Long-chain alkanes versus hexadecane: secreted proteins of Aspergillus parasiticus MM36 after 3 days

Aspergillus parasiticus MM36, a fungus from the mealworm gut, was grown for 3 days in mineral medium with either hexadecane (C16) alone or a mixture of long-chain alkanes (C24 to C36) dissolved in hexadecane as its carbon source. Secreted proteins in the culture supernatants were compared between the two. Long-chain alkanes resemble the chains that make up polyethylene, and oxidative enzymes that attack them are candidates for plastic modification.

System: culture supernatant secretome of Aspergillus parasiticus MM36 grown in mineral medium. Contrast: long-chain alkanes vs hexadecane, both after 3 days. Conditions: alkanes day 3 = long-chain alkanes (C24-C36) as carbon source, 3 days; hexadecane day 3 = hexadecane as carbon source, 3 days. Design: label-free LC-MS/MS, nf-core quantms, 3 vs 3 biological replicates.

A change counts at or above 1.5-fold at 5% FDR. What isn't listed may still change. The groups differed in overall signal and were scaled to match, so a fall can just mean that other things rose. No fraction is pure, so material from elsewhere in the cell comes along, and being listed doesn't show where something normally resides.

Of 314 proteins tested, 7 were higher and none lower in “alkanes day 3” than in “hexadecane day 3”.

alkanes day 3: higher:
* Uncharacterized protein (BDV34DRAFT_188768) [A0A5N6DVI3] [5.4x, 3/3 agree, q=0.05]
* Alginate lyase 2 (BDV34DRAFT_198026) [A0A5N6DFR3] [5.3x, 3/3 agree, q=0.05]
* Mitochondrial F1-F0 ATP synthase subunit F of fungi-domain-containing protein (BDV34DRAFT_197188) [A0A5N6DKJ5] [3.5x, 3/3 agree, q=0.04]
* multicopper oxidase family protein (BDV34DRAFT_187205) [A0A5N6DYP7] [3.5x, 3/3 agree, q=0.02]
* Ricin B lectin domain-containing protein (BDV34DRAFT_208434) [A0A5N6E3V0] [2.5x, 3/3 agree, q=0.05]
* glycosyl hydrolase 18 family protein (BDV34DRAFT_234241) [A0A5N6DQ99] [2.3x, 3/3 agree, q=0.05]
* glycosyl hydrolase 43 family protein (BDV34DRAFT_187380) [A0A5N6DZC9] [2.2x, 3/3 agree, q=0.05]

A multicopper oxidase, one of the oxidase classes proposed to act on long alkane chains and polyethylene, is higher with long-chain alkanes, as are several carbohydrate-active enzymes (glycosyl hydrolase 18 and 43 family proteins, an alginate lyase) and a ricin B lectin domain protein. A mitochondrial ATP synthase subunit is also higher. Because the long-chain alkanes were supplied in hexadecane, the comparison is between a mixed alkane culture and hexadecane alone.